Title: Small extracellular vesicles versus microvesicles from logarithmic-phase CHO-K1 suspension cultures

CHO-K1 cells were grown in serum-free suspension batch culture in bioreactors and sampled during exponential growth. Microvesicles were pelleted from cleared broth at 20,000 g. The remaining supernatant was filtered through 0.22 µm and ultracentrifuged at 100,000 g to collect small extracellular vesicles, which include exosomes of endosomal origin.

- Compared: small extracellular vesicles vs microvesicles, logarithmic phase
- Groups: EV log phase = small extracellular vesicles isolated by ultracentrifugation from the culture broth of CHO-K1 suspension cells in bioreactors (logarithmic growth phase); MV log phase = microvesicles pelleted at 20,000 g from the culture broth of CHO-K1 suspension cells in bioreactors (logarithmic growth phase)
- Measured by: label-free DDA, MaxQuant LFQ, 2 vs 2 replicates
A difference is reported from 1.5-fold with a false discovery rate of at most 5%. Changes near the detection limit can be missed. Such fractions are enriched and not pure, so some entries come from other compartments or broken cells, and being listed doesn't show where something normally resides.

Of 170 proteins compared, 55 were higher and 41 lower in “EV log phase” than in “MV log phase”.

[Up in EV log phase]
- I79_018113 Nidogen-1  68-fold, q=0.05
- Lamb1  39-fold, q=0.001
- H671_2g5666 Collagen alpha-1(III) chain-like isoform 2  36-fold, q=0.0002
- Lama5 Laminin subunit alpha-5  33-fold, q=0.0002
- Pxdn Peroxidasin  12-fold, q=0.001
- Hist2h3b Histone H3  7.4-fold, q=0.002
- H671_1g2886 High mobility group protein B1  6.7-fold, q=0.007
- Col12a1 Collagen alpha-1(XII) chain  6.1-fold, q=0.002
- Cct2 T-complex protein 1 subunit beta  6-fold, q=0.005
- Clu Clusterin  6-fold, q=0.001
- Serpinh1  4.7-fold, q=0.03
- Ptgfrn  4.2-fold, q=0.004
- H671_2g5665 Collagen alpha-2(V) chain  4-fold, q=0.009
- I79_022400 Nucleolin  4-fold, q=0.02
- I79_004757 Complement C1q tumor necrosis factor-related protein 1  3.9-fold, q=0.004
- I79_022098 Ferritin  3.9-fold, q=0.004
- Cct5 T-complex protein 1 subunit epsilon  3.8-fold, q=0.01
- Pcolce Procollagen C-endopeptidase enhancer 1  3.8-fold, q=0.01
- Gpc1  3.5-fold, q=0.004
- LOC100757539 Histone H2A  3.5-fold, q=0.03
- I79_018001 A disintegrin and metalloproteinase with thrombospondin motifs 1  2.9-fold, q=0.03
- Fasn Fatty acid synthase  2.8-fold, q=0.03
- Tkt Transketolase  2.7-fold, q=0.01
- Mvp  2.5-fold, q=0.05
- Cct3 T-complex protein 1 subunit gamma  2.1-fold, q=0.03
- I79_010495 Basement membrane-specific heparan sulfate proteoglycan core protein  2.1-fold, q=0.03

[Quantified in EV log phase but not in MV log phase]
- I79_020974 Serine protease HTRA1  2/2 replicates
- I79_017410 Prosaposin  2/2 replicates
- C1r Complement C1r subcomponent  2/2 replicates
- Sema3b Semaphorin-3B  2/2 replicates
- Sema3e Sema domain, immunoglobulin domain (Ig), short basic domain, secreted, (semaphorin) 3E  2/2 replicates
- I79_008227 Complement C3  2/2 replicates
- C1qtnf5 C1q and tumor necrosis factor related protein 5  2/2 replicates
- Grn Progranulin  2/2 replicates
- Bmp1 Metalloendopeptidase  2/2 replicates
- I79_011363 High mobility group protein B2  2/2 replicates
- ctsz Cathepsin Z  2/2 replicates
- Mmp9 Matrix metalloproteinase-9  2/2 replicates
- C1s Calcium-dependent serine proteinase  2/2 replicates
- I79_007707 Retinoic acid receptor responder protein 2  2/2 replicates
- I79_007438 Follistatin-related protein 1  2/2 replicates
- H671_1g1206 Olfactomedin-like protein 3  2/2 replicates
- Timp2  2/2 replicates
- I79_026091 Pigment epithelium-derived factor  2/2 replicates
- H671_1g2241 Decorin  2/2 replicates
- Galnt2 Polypeptide N-acetylgalactosaminyltransferase  2/2 replicates
- I79_015397 DNA topoisomerase I  2/2 replicates
- Igfbp4 Insulin-like growth factor-binding protein 4  2/2 replicates
- I79_015800 Beta-hexosaminidase  2/2 replicates
- I79_022062 Out at first protein homolog  2/2 replicates
- Timp1 Metalloproteinase inhibitor 1  2/2 replicates
- Aga N(4)-(Beta-N-acetylglucosaminyl)-L-asparaginase  2/2 replicates
- Ctsb Cathepsin B  2/2 replicates
- Nucb1 Nucleobindin-1  2/2 replicates
- Ctsd Cathepsin D  2/2 replicates

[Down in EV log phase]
- I79_011286 Microtubule-associated protein  25-fold, q=0.002
- Racgap1 Rac GTPase-activating protein 1  21-fold, q=0.002
- H671_1g1302 Spectrin beta chain, brain 1 isoform 1  20-fold, q=0.002
- H671_3g8716 60S ribosomal protein L13  10-fold, q=0.004
- H671_4g12093 Large ribosomal subunit protein eL29  9.7-fold, q=0.009
- Tpm3  9.7-fold, q=0.002
- Kif23 Kinesin-like protein  9.7-fold, q=0.001
- Pebp1 Phosphatidylethanolamine-binding protein 1  6.4-fold, q=0.004
- I79_021290 Septin  5.8-fold, q=0.008
- Itga5 Integrin alpha-5  5.4-fold, q=0.009
- Nsfl1c NSFL1 cofactor p47  5.2-fold, q=0.005
- Phgdh D-3-phosphoglycerate dehydrogenase  4.7-fold, q=0.01
- I79_002954 Peroxiredoxin-1  4.5-fold, q=0.008
- H671_4g13227 Heat shock protein Hsp20 containing protein  4.3-fold, q=0.003
- Cat Catalase  4.1-fold, q=0.03
- I79_018721 Elongation factor 1-delta  4.1-fold, q=0.008
- Park7 protein deglycase  3.6-fold, q=0.03
- Eef1b2  3.6-fold, q=0.03
- Mapre1  3.5-fold, q=0.01
- ICAM1 Intercellular adhesion molecule 1  3.3-fold, q=0.009
- Flnb Filamin, beta  2.9-fold, q=0.009
- Tagln2 Transgelin  2.7-fold, q=0.03
- Lgals1 Galectin  2.7-fold, q=0.01
- Stip1  2.7-fold, q=0.02
- Rpl23a  2.5-fold, q=0.03
- H671_2g7362 Golgi-associated plant pathogenesis-related protein 1  2.5-fold, q=0.05

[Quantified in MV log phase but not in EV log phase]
- I79_004852 Kinesin-like protein KIF14  2/2 replicates
- Eras  2/2 replicates
- Tax1bp1 Tax1-binding protein 1 isoform X1  2/2 replicates
- Gm17087  2/2 replicates
- Cit Citron Rho-interacting kinase  2/2 replicates
- Eif4g1  2/2 replicates
- I79_004785 Septin-9  2/2 replicates
- H671_1g1705 Drebrin-like protein  2/2 replicates
- Cd151 Tetraspanin  2/2 replicates
- Rpl8 Large ribosomal subunit protein uL2  2/2 replicates
- I79_005485 Netrin receptor UNC5  2/2 replicates
- Hist1h2bk Histone H2B  2/2 replicates
- Rpl35 Large ribosomal subunit protein uL29  2/2 replicates
- Ywhaz 14-3-3 protein zeta/delta  2/2 replicates
- Hnrnpc Heterogeneous nuclear ribonucleoprotein C-like 1-like isoform 2  2/2 replicates

The small-vesicle fraction is richer in basement-membrane proteins (nidogen-1, laminin alpha-5 and beta-1, collagens, peroxidasin), and several complement and lysosomal proteins were detected only there. The microvesicle fraction is richer in midbody proteins (Rac GTPase-activating protein 1, KIF23, KIF14, citron kinase), ribosomal proteins and cytoskeletal proteins. Extracellular matrix can co-sediment at 100,000 g, so some of the matrix enrichment may not be vesicle cargo.